## PP_1983 – Sensory box protein in Pseudomonas putida

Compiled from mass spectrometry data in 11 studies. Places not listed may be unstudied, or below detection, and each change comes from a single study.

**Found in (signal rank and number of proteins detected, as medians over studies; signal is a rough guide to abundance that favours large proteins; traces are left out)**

cultured cells [no. 1200 of 2100 (10 studies, middle half 910 to 1300)]

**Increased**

acetate vs glucose as carbon source — Pseudomonas putida KT2440 wild-type strain cultures — 2.5× (n=3)
24 h vs 8 h in deepwell plates — Pseudomonas putida KT2440 engineered strain 2595 — 1.6× (n=3)
24 h vs 8 h in tubes — Pseudomonas putida KT2440 engineered strain 2595 — 1.9× (n=3)
48 h vs 8 h in tubes — Pseudomonas putida KT2440 engineered strain 2595 — 2× (n=3)
CRISPRi PP_0368+PP_0812+PP_0813+PP_0815 vs control strain — Pseudomonas putida KT2440 CRISPRi strains engineered for isoprenol production — 2.9× (n=3)
CRISPRi PP_0812+PP_0815+PP_4189 vs control strain — Pseudomonas putida KT2440 CRISPRi strains engineered for isoprenol production — 4.6× (n=3)

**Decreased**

L-malate added to D-alanine vs D-alanine alone — engineered Pseudomonas putida KT2440 strain grown in M9 minimal medium — 4× (n=3)
CRISPRi PP_0368+PP_0751+PP_4189 vs control strain — Pseudomonas putida KT2440 CRISPRi strains engineered for isoprenol production — 2.6× (n=3)